Title: Oxaloacetate tautomerase FAHD2B, mitochondrial (FAHD2B), Bos taurus [Q2KIB0]

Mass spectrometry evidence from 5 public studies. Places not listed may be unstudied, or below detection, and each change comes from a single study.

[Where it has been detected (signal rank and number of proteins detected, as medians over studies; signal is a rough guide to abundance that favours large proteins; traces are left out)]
- liver; #120 of 720 (1 study)
- rumen wall; #170 of 560 (1 study)
- sperm; #630 of 2500 (1 study)
- arcuate nucleus; #1000 of 4300 (1 study)
- rumen epithelium; #1000 of 3000 (1 study)
- myoblasts; #1700 of 4800 (1 study)

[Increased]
- conventional differentiation medium vs undifferentiated myoblasts in myoblast medium — primary bovine myoblast lines derived from skeletal muscle and expanded in culture — 2.1× (n=2)